**Escherichia coli yciK – Uncharacterized oxidoreductase YciK [P31808]**

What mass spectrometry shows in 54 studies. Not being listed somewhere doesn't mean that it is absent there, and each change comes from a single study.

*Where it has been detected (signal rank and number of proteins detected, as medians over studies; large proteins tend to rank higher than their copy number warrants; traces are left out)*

- cultured cells (Escherichia coli with Piromyces finnis) [rank 760 of 1600 (1 study)]
- cultured cells [rank 870 of 1900 (47 studies, middle half 740 to 1100)]
- biofilm [rank 1200 of 2400 (1 study)]
- cultured cells (Escherichia coli with Escherichia virus T7) [rank 1300 of 2700 (1 study)]
- cultured cells (Escherichia coli with Escherichia phage hildybeyeler) [rank 1300 of 2400 (1 study)]

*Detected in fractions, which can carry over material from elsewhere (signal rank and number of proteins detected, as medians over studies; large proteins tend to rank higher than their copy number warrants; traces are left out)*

- cultured cells, protein aggregates [rank 450 of 2400 (1 study)]
- cultured cells, insoluble fraction [rank 570 of 2200 (1 study)]
- cultured cells, membrane vesicles, gradient fraction 8 [rank 590 of 2000 (1 study)]
- cultured cells, soluble fraction [rank 620 of 2100 (1 study)]

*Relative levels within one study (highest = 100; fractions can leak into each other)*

- fractions of cultured cells: membrane vesicles, gradient fraction 8 100, membrane vesicles 94, membrane vesicles, gradient fraction 7 75, membranes 75, down to membrane vesicles, gradient fraction 3 28

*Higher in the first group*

- dnaKJ and lon deletion vs wild type — Escherichia coli MG1655 cells grown in LB — 1.6× (n=2)
- early stationary phase vs exponential phase — OOPS interphase (protein-RNA adducts) from UV-cross-linked Escherichia coli K-12 DH5α cells grown in M9LB medium — 1.5× (n=3)
- nitroxoline-resistant mutant M10 vs wild type — Escherichia coli ATCC 25922 grown to early stationary phase in Mueller-Hinton broth — 1.6× (n=4)
- Resc4 expression vs natural metC expression — soluble fraction of E. coli delta metC cells grown in minimal medium to stationary phase — 1.7× (n=3)

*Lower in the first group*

- glucose plus casamino acids vs glucose only, wild type — Escherichia coli BW25113 cells grown in M9 minimal medium — 1.7× (n=3)
- glucose plus casamino acids vs glucose only, argR deletion — Escherichia coli BW25113 cells grown in M9 minimal medium — 1.7× (n=3)
- glucose plus casamino acids vs glucose only, strain LY177 — Escherichia coli cells grown in M9 minimal medium — 1.9× (n=3)

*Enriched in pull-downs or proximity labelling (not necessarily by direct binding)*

- PL10 probe enrichment vs DMSO — probe-labelled proteins enriched from live Escherichia coli K12 ΔpdxJ cells — 3.3× (n=3)